At1g33030, O-methyltransferase family protein, Arabidopsis thaliana

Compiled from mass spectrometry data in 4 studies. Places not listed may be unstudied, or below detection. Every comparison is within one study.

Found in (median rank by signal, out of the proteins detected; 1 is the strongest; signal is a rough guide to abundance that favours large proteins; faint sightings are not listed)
whole plant [no. 3000 of 10000 (1 study)]

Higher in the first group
ciaf1-1 mutant vs wild type Col-0 [leaves of mature rosette of Arabidopsis thaliana]: 1.5x (n=2)
snap33-1 mutant vs wild type [12-day-old Arabidopsis thaliana seedlings]: 7x (n=3)
nitrogen starvation vs control with nitrogen [Arabidopsis thaliana Col-0 plants]: 2.3x (n=4)
nitrogen starvation vs control with nitrogen, in atg5 knockout [Arabidopsis thaliana plants]: 2.4x (n=4)
nitrogen starvation vs control with nitrogen, in atg7 knockout [Arabidopsis thaliana plants]: 4.1x (n=4)
nitrogen starvation vs control with nitrogen, in atg8 nine-gene mutant [Arabidopsis thaliana plants]: 2.3x (n=4)